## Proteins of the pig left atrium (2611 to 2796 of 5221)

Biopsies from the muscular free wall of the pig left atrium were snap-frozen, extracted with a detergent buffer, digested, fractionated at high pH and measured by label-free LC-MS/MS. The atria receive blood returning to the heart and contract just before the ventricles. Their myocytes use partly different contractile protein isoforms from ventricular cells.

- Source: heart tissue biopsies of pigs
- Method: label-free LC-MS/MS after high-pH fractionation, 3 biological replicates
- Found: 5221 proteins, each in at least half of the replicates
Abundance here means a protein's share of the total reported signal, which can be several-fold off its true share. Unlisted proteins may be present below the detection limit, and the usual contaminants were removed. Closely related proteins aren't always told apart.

| symbol | accession | description | amount (ppm) | seen in |
| --- | --- | --- | --- | --- |
| ANKMY2 | ENSSSCP00000020560 | Sus scrofa ankyrin repeat and MYND domain containing 2 (ANKMY2), mRNA. | 20 | 3/3 |
| ABRAXAS2 | ENSSSCP00000011447 | family with sequence similarity 175, member B | 20 | 3/3 |
| PAICS | ENSSSCP00000009493 | phosphoribosylaminoimidazole carboxylase, phosphoribosylaminoimidazole succinocarboxamide synthetase | 20 | 3/3 |
| ENSSSCG00000027308 | ENSSSCP00000024048 | mitogen-activated protein kinase 12 | 20 | 3/3 |
| COMMD9 | ENSSSCP00000014125 | COMM domain containing 9 | 20 | 3/3 |
| ENSSSCG00000029309 | ENSSSCP00000019486 |  | 20 | 3/3 |
| CASP4 | ENSSSCP00000015922 | Caspase | 20 | 3/3 |
| PLCB3 | ENSSSCP00000013861 | phospholipase C, beta 3 (phosphatidylinositol-specific) | 20 | 3/3 |
| UBR1 | ENSSSCP00000026283 | ubiquitin protein ligase E3 component n-recognin 1 | 20 | 3/3 |
| GIT2 | ENSSSCP00000010591 | Uncharacterized protein | 20 | 3/3 |
| LPGAT1 | ENSSSCP00000016542 | lysophosphatidylglycerol acyltransferase 1 | 20 | 3/3 |
| ENSSSCG00000028846 | ENSSSCP00000021563 |  | 20 | 3/3 |
| ENSSSCG00000012206 | ENSSSCP00000012994 | Uncharacterized protein | 20 | 3/3 |
| ENSSSCG00000027343 | ENSSSCP00000020071 | Sus scrofa GABA(A) receptor-associated protein (GABARAP), mRNA. | 20 | 3/3 |
| ENSSSCG00000029956 | ENSSSCP00000019227 | Uncharacterized protein | 20 | 3/3 |
| MRPL18 | ENSSSCP00000004373 | mitochondrial ribosomal protein L18 | 20 | 3/3 |
| PNP | ENSSSCP00000002333 | purine nucleoside phosphorylase | 20 | 3/3 |
| MICALL1 | ENSSSCP00000000122 | MICAL-like 1 | 20 | 3/3 |
| STX4 | ENSSSCP00000008296 | syntaxin 4 | 20 | 3/3 |
| ENSSSCG00000000560 | ENSSSCP00000000590 | LYR motif containing 5 | 20 | 3/3 |
| FUCA1 | ENSSSCP00000025754 | fucosidase, alpha-L- 1, tissue | 20 | 3/3 |
| OXR1 | ENSSSCP00000006450 | Uncharacterized protein | 20 | 3/3 |
| IFIT1 | ENSSSCP00000029307 | interferon-induced protein with tetratricopeptide repeats 1 | 20 | 3/3 |
| MRPS18A | ENSSSCP00000017318 | Uncharacterized protein | 20 | 3/3 |
| ENSSSCG00000029150 | ENSSSCP00000027448 | frataxin | 20 | 3/3 |
| WDR61 | ENSSSCP00000001914 | WD repeat domain 61 | 20 | 3/3 |
| ENSSSCG00000025256 | ENSSSCP00000026813 | Uncharacterized protein | 20 | 3/3 |
| RAB35 | ENSSSCP00000010564 | RAB35, member RAS oncogene family | 19 | 3/3 |
| SH3KBP1 | ENSSSCP00000029213 | SH3-domain kinase binding protein 1 | 19 | 3/3 |
| COPZ2 | ENSSSCP00000018574 | coatomer protein complex, subunit zeta 2 | 19 | 3/3 |
| SDHAF1 | ENSSSCP00000025859 | succinate dehydrogenase complex assembly factor 1 | 19 | 3/3 |
| P3H1 | ENSSSCP00000019985 | leucine proline-enriched proteoglycan (leprecan) 1 | 19 | 3/3 |
| DCAF8 | ENSSSCP00000006811 | Sus scrofa DDB1 and CUL4 associated factor 8 (DCAF8), mRNA. | 19 | 3/3 |
| POLDIP3 | ENSSSCP00000000041 | polymerase (DNA-directed), delta interacting protein 3 | 19 | 3/3 |
| CHID1 | ENSSSCP00000013647 | chitinase domain containing 1 | 19 | 3/3 |
| CPSF7 | ENSSSCP00000013915 | cleavage and polyadenylation specific factor 7, 59kDa | 19 | 3/3 |
| CPD | ENSSSCP00000018857 | carboxypeptidase D | 19 | 3/3 |
| UFSP2 | ENSSSCP00000016735 | UFM1-specific peptidase 2 | 19 | 3/3 |
| LIAS | ENSSSCP00000023101 | lipoic acid synthetase | 19 | 3/3 |
| ABR | ENSSSCP00000018863 | active BCR-related | 19 | 3/3 |
| TIMM29 | ENSSSCP00000014489 | chromosome 19 open reading frame 52 | 19 | 3/3 |
| SACM1L | ENSSSCP00000024175 | Uncharacterized protein | 19 | 3/3 |
| ENSSSCG00000000710 | ENSSSCP00000000757 | Uncharacterized protein | 19 | 3/3 |
| BRCC3 | ENSSSCP00000013622 | BRCA1/BRCA2-containing complex, subunit 3 | 19 | 3/3 |
| ENSSSCG00000017065 | ENSSSCP00000018080 |  | 19 | 3/3 |
| ENSSSCG00000021283 | ENSSSCP00000023138 | Uncharacterized protein | 19 | 3/3 |
| MYL1 | ENSSSCP00000017116 | myosin light chain 1/3, skeletal muscle isoform | 19 | 3/3 |
| ARHGEF11 | ENSSSCP00000006886 | Rho guanine nucleotide exchange factor (GEF) 11 | 19 | 3/3 |
| EHBP1 | ENSSSCP00000008936 | Uncharacterized protein | 19 | 3/3 |
| KIF1C | ENSSSCP00000018962 | kinesin family member 1C | 19 | 3/3 |
| MCAT | ENSSSCP00000000033 | malonyl CoA:ACP acyltransferase (mitochondrial) | 19 | 3/3 |
| SFRP1 | ENSSSCP00000021285 | secreted frizzled-related protein 1 | 19 | 3/3 |
| SRSF11 | ENSSSCP00000004101 | Sus scrofa serine/arginine-rich splicing factor 11 (SRSF11), mRNA. | 19 | 3/3 |
| ENSSSCG00000029514 | ENSSSCP00000026765 | Uncharacterized protein | 19 | 3/3 |
| CCDC90B | ENSSSCP00000015824 | coiled-coil domain containing 90B | 19 | 3/3 |
| ENSSSCG00000016246 | ENSSSCP00000017209 |  | 19 | 3/3 |
| SMU1 | ENSSSCP00000011733 | smu-1 suppressor of mec-8 and unc-52 homolog (C. elegans) | 19 | 3/3 |
| SETBP1 | ENSSSCP00000004844 | SET binding protein 1 | 19 | 3/3 |
| BNIP1 | ENSSSCP00000017995 | BCL2/adenovirus E1B 19kDa interacting protein 1 | 19 | 3/3 |
| CHTOP | ENSSSCP00000028337 | Sus scrofa chromatin target of PRMT1 (CHTOP), mRNA. | 19 | 3/3 |
| SNRPE | ENSSSCP00000022254 | small nuclear ribonucleoprotein polypeptide E | 19 | 3/3 |
| BAT5 | ENSSSCP00000001512 | abhydrolase domain containing 16A | 19 | 3/3 |
| SLC12A7 | ENSSSCP00000019978 | solute carrier family 12 (potassium/chloride transporter), member 7 | 19 | 3/3 |
| ENSSSCG00000026524 | ENSSSCP00000000455 | Sus scrofa signal transducer and activator of transcription 6, interleukin-4 induced (STAT6), mRNA. | 19 | 3/3 |
| ACOX2 | ENSSSCP00000012230 | acyl-CoA oxidase 2, branched chain | 19 | 3/3 |
| SNX32 | ENSSSCP00000013797 | sorting nexin 32 | 19 | 3/3 |
| CDK5RAP3 | ENSSSCP00000018572 | CDK5 regulatory subunit associated protein 3 | 19 | 3/3 |
| ENSSSCG00000026631 | ENSSSCP00000022128 | solute carrier family 25 (mitochondrial carrier | 19 | 3/3 |
| SLAIN2 | ENSSSCP00000009402 | SLAIN motif family, member 2 | 19 | 3/3 |
| PRPF40A | ENSSSCP00000016816 | PRP40 pre-mRNA processing factor 40 homolog A (S. cerevisiae) | 19 | 3/3 |
| ENSSSCG00000020689 | ENSSSCP00000025293 | CEBPZ opposite strand | 19 | 3/3 |
| KDELC1 | ENSSSCP00000022989 | Uncharacterized protein | 19 | 3/3 |
| MIEN1 | ENSSSCP00000018544 | migration and invasion enhancer 1 | 19 | 3/3 |
| PDCD4 | ENSSSCP00000011321 | programmed cell death 4 (neoplastic transformation inhibitor) | 19 | 3/3 |
| MRPL43 | ENSSSCP00000011250 | mitochondrial ribosomal protein L43 | 19 | 3/3 |
| ENSSSCG00000023600 | ENSSSCP00000019800 | mitochondrial ribosomal protein S25 | 19 | 3/3 |
| PRRC2A | ENSSSCP00000028619 | proline-rich coiled-coil 2A | 19 | 3/3 |
| EPB41 | ENSSSCP00000003890 | erythrocyte membrane protein band 4.1 | 19 | 3/3 |
| ATP6V1D | ENSSSCP00000002485 | ATPase, H+ transporting, lysosomal 34kDa, V1 subunit D | 19 | 3/3 |
| TSTD1 | ENSSSCP00000006790 | thiosulfate sulfurtransferase (rhodanese)-like domain containing 1 | 19 | 3/3 |
| FKBP10 | ENSSSCP00000018463 | FK506 binding protein 10, 65 kDa | 19 | 3/3 |
| ENSSSCG00000013665 | ENSSSCP00000014528 | Uncharacterized protein | 19 | 3/3 |
| ABCB10 | ENSSSCP00000010865 | ATP-binding cassette, sub-family B (MDR/TAP), member 10 | 19 | 3/3 |
| MRPL19 | ENSSSCP00000025664 | mitochondrial ribosomal protein L19 | 19 | 3/3 |
| OTUD6B | ENSSSCP00000006530 | OTU domain containing 6B | 18 | 3/3 |
| RABEP1 | ENSSSCP00000018955 | rabaptin, RAB GTPase binding effector protein 1 | 18 | 3/3 |
| FRAS1 | ENSSSCP00000009595 | Fraser extracellular matrix complex subunit 1 | 18 | 3/3 |
| MRPL21 | ENSSSCP00000013691 | mitochondrial ribosomal protein L21 | 18 | 3/3 |
| PPCS | ENSSSCP00000004287 | phosphopantothenoylcysteine synthetase | 18 | 3/3 |
| PKN1 | ENSSSCP00000014650 | Uncharacterized protein | 18 | 3/3 |
| CLEC14A | ENSSSCP00000021680 | C-type lectin domain family 14, member A | 18 | 3/3 |
| ENTPD1 | ENSSSCP00000011184 | ectonucleoside triphosphate diphosphohydrolase 1 | 18 | 3/3 |
| GMPPA | ENSSSCP00000027841 | Uncharacterized protein | 18 | 3/3 |
| ITGB5 | ENSSSCP00000022661 | integrin, beta 5 | 18 | 3/3 |
| FAAH | ENSSSCP00000004216 | fatty acid amide hydrolase | 18 | 3/3 |
| LAMP2 | ENSSSCP00000024938 | lysosomal-associated membrane protein 2 | 18 | 3/3 |
| ATP2B1 | ENSSSCP00000000984 |  | 18 | 3/3 |
| USP24 | ENSSSCP00000023119 | ubiquitin specific peptidase 24 | 18 | 3/3 |
| ENSSSCG00000003347 | ENSSSCP00000003630 | mitochondrial ribosomal protein L20 | 18 | 3/3 |
| GGA3 | ENSSSCP00000018234 | golgi-associated, gamma adaptin ear containing, ARF binding protein 3 | 18 | 3/3 |
| EIF1B | P61220 | Eukaryotic translation initiation factor 1b | 18 | 3/3 |
| YIF1B | ENSSSCP00000003192 | Yip1 interacting factor homolog B (S. cerevisiae) | 18 | 3/3 |
| PPFIBP1 | ENSSSCP00000000579 | PTPRF interacting protein, binding protein 1 (liprin beta 1) | 18 | 3/3 |
| ENSSSCG00000026022 | ENSSSCP00000021523 |  | 18 | 3/3 |
| RBM25 | ENSSSCP00000024867 | RNA binding motif protein 25 | 18 | 3/3 |
| MRPS18B | Q767K8 | Small ribosomal subunit protein mS40 | 18 | 3/3 |
| SQSTM1 | ENSSSCP00000014903 | sequestosome 1 | 18 | 3/3 |
| CACNB2 | ENSSSCP00000011776 | calcium channel, voltage-dependent, beta 2 subunit | 18 | 3/3 |
| CHMP2B | ENSSSCP00000012782 | charged multivesicular body protein 2B | 18 | 3/3 |
| THBS4 | ENSSSCP00000015012 |  | 18 | 3/3 |
| TTC21B | ENSSSCP00000016857 | Uncharacterized protein | 18 | 3/3 |
| ENSSSCG00000024308 | ENSSSCP00000025426 |  | 18 | 3/3 |
| SLC44A2 | ENSSSCP00000014493 | Choline transporter-like protein 2 | 18 | 3/3 |
| DDX21 | ENSSSCP00000010925 | DEAD (Asp-Glu-Ala-Asp) box helicase 21 | 18 | 3/3 |
| ENSSSCG00000029900 | ENSSSCP00000020703 | dystrophia myotonica-protein kinase | 18 | 3/3 |
| PPM1G | ENSSSCP00000027484 | protein phosphatase, Mg2+/Mn2+ dependent, 1G | 18 | 3/3 |
| MIPEP | ENSSSCP00000009911 | Uncharacterized protein | 18 | 3/3 |
| GNAQ | ENSSSCP00000005677 | guanine nucleotide binding protein (G protein), q polypeptide | 18 | 3/3 |
| PRKAA1 | ENSSSCP00000017863 | Sus scrofa protein kinase, AMP-activated, alpha 1 catalytic subunit (PRKAA1), mRNA. | 18 | 3/3 |
| ENSSSCG00000025600 | ENSSSCP00000024070 | ClpB caseinolytic peptidase B homolog (E. coli) | 18 | 3/3 |
| PLRG1 | ENSSSCP00000020524 | Uncharacterized protein | 18 | 3/3 |
| ENSSSCG00000022234 | ENSSSCP00000024056 | translocase of outer mitochondrial membrane 6 homolog (yeast) | 18 | 3/3 |
| MRPL24 | ENSSSCP00000006894 | mitochondrial ribosomal protein L24 | 18 | 3/3 |
| NCK1 | ENSSSCP00000025894 | NCK adaptor protein 1 | 18 | 3/3 |
| DIP2B | ENSSSCP00000020358 | DIP2 disco-interacting protein 2 homolog B (Drosophila) | 18 | 3/3 |
| LGALS3 | ENSSSCP00000005434 | Sus scrofa lectin, galactoside-binding, soluble, 3 (LGALS3), mRNA. | 18 | 3/3 |
| GNL1 | ENSSSCP00000001451 | Sus scrofa guanine nucleotide binding protein-like 1 (GNL1), mRNA. | 18 | 3/3 |
| ENSSSCG00000015503 | ENSSSCP00000020515 | mitochondrial ribosomal protein S14 | 18 | 3/3 |
| ENSSSCG00000027665 | ENSSSCP00000028369 | Uncharacterized protein | 18 | 3/3 |
| ENSSSCG00000003475 | ENSSSCP00000003773 | SUZ RNA binding domain containing 1 | 18 | 3/3 |
| PSAT1 | ENSSSCP00000005680 | phosphoserine aminotransferase 1 | 18 | 3/3 |
| SH3PXD2B | ENSSSCP00000025985 | SH3 and PX domains 2B | 18 | 3/3 |
| MAP1LC3B | ENSSSCP00000002867 | Sus scrofa microtubule-associated protein 1 light chain 3 beta (MAP1LC3B), mRNA. | 18 | 3/3 |
| SMAD4 | Q9GKQ9 | Mothers against decapentaplegic homolog 4 | 18 | 3/3 |
| MACO1 | Q2TLZ2 | Macoilin | 18 | 2/3 |
| FAT1 | ENSSSCP00000007459 | FAT atypical cadherin 1 | 18 | 3/3 |
| CD109 | ENSSSCP00000004839 | CD109 molecule | 17 | 3/3 |
| CHCHD4 | ENSSSCP00000012368 | coiled-coil-helix-coiled-coil-helix domain containing 4 | 17 | 3/3 |
| PCBD2 | ENSSSCP00000027892 | pterin-4 alpha-carbinolamine dehydratase/dimerization cofactor of hepatocyte nuclear factor 1 alpha (TCF1) 2 | 17 | 3/3 |
| TMEM119 | ENSSSCP00000020127 | Uncharacterized protein | 17 | 3/3 |
| CSNK2A2 | ENSSSCP00000003024 | Uncharacterized protein | 17 | 3/3 |
| RRAGC | ENSSSCP00000003953 |  | 17 | 3/3 |
| NECTIN2 | ENSSSCP00000003345 | Sus scrofa poliovirus receptor related 2 (PRR2), mRNA. | 17 | 3/3 |
| FAM210A | ENSSSCP00000025957 | Uncharacterized protein | 17 | 3/3 |
| PIK3R1 | ENSSSCP00000024885 | Uncharacterized protein | 17 | 3/3 |
| ENSSSCG00000030390 | ENSSSCP00000020580 | peptidylprolyl isomerase (cyclophilin)-like 1 | 17 | 3/3 |
| STUB1 | ENSSSCP00000008552 | STIP1 homology and U-box containing protein 1, E3 ubiquitin protein ligase | 17 | 3/3 |
| ENSSSCG00000029117 | ENSSSCP00000025845 | integrin alpha FG-GAP repeat containing 1 | 17 | 3/3 |
| AASDHPPT | ENSSSCP00000015923 | aminoadipate-semialdehyde dehydrogenase-phosphopantetheinyl transferase | 17 | 3/3 |
| ENSSSCG00000024486 | ENSSSCP00000019399 |  | 17 | 3/3 |
| PRPF4 | ENSSSCP00000022150 | pre-mRNA processing factor 4 | 17 | 3/3 |
| C15orf52 | ENSSSCP00000005148 | chromosome 15 open reading frame 52 | 17 | 3/3 |
| ZBP1 | ENSSSCP00000008004 | Sus scrofa Z-DNA binding protein 1 (ZBP1), mRNA. | 17 | 3/3 |
| MRPL17 | ENSSSCP00000027865 | mitochondrial ribosomal protein L17 | 17 | 3/3 |
| PARVB | ENSSSCP00000000025 | parvin, beta | 17 | 3/3 |
| PFAS | ENSSSCP00000019816 | phosphoribosylformylglycinamidine synthase | 17 | 3/3 |
| ZW10 | ENSSSCP00000015975 | zw10 kinetochore protein | 17 | 3/3 |
| SCPEP1 | ENSSSCP00000018672 | serine carboxypeptidase 1 | 17 | 3/3 |
| INPP5A | ENSSSCP00000011475 | inositol polyphosphate-5-phosphatase, 40kDa | 17 | 3/3 |
| ENSSSCG00000025173 | ENSSSCP00000001587 | Sus scrofa transporter 2, ATP-binding cassette, sub-family B (MDR/TAP) (TAP2), mRNA. | 17 | 3/3 |
| TFEB | ENSSSCP00000001756 | transcription factor EB | 17 | 3/3 |
| ENSSSCG00000020908 | ENSSSCP00000027943 | Uncharacterized protein | 17 | 3/3 |
| NUP133 | ENSSSCP00000010866 | nucleoporin 133kDa | 17 | 3/3 |
| PRRC1 | ENSSSCP00000015161 | Uncharacterized protein | 17 | 3/3 |
| ENSSSCG00000026703 | ENSSSCP00000025582 |  | 17 | 3/3 |
| ENSSSCG00000002876 | ENSSSCP00000003097 | ubiquitin-like modifier activating enzyme 2 | 17 | 3/3 |
| ENSSSCG00000026291 | ENSSSCP00000021178 | chromosome 9 open reading frame 64 | 17 | 3/3 |
| AGPS | ENSSSCP00000025135 | alkylglycerone phosphate synthase | 17 | 3/3 |
| ENSSSCG00000030183 | ENSSSCP00000025235 | Golgi SNAP receptor complex member 2 | 17 | 3/3 |
| DYRK1A | ENSSSCP00000020815 | Uncharacterized protein | 17 | 3/3 |
| ABCF3 | ENSSSCP00000021222 | Uncharacterized protein | 17 | 3/3 |
| C2 | ENSSSCP00000001521 | complement component 2 | 17 | 3/3 |
| HS1BP3 | ENSSSCP00000020312 | Uncharacterized protein | 17 | 3/3 |
| PELO | ENSSSCP00000017892 | pelota homolog (Drosophila) | 17 | 3/3 |
| SMCHD1 | ENSSSCP00000026156 | Uncharacterized protein | 17 | 3/3 |
| SLC5A10 | ENSSSCP00000019124 |  | 17 | 3/3 |
| SAFB2 | ENSSSCP00000014370 | scaffold attachment factor B2 | 17 | 3/3 |
| ENSSSCG00000029162 | ENSSSCP00000025720 |  | 17 | 3/3 |
| USP39 | ENSSSCP00000022913 | Uncharacterized protein | 17 | 3/3 |
| NRAS | ENSSSCP00000007203 | Sus scrofa neuroblastoma RAS viral (v-ras) oncogene homolog (NRAS), mRNA. | 17 | 3/3 |
| MTFR1L | ENSSSCP00000003856 | mitochondrial fission regulator 1-like | 17 | 3/3 |
| ENSSSCG00000006891 | ENSSSCP00000007346 | glutamate-cysteine ligase, modifier subunit | 17 | 3/3 |
| IRGQ | ENSSSCP00000022114 | immunity-related GTPase family, Q | 17 | 3/3 |
| PSPH | ENSSSCP00000008276 | Sus scrofa phosphoserine phosphatase (PSPH), mRNA. | 17 | 3/3 |
| PDS5B | ENSSSCP00000009975 | Uncharacterized protein | 17 | 3/3 |
| GATAD2B | ENSSSCP00000006996 | GATA zinc finger domain containing 2B | 17 | 3/3 |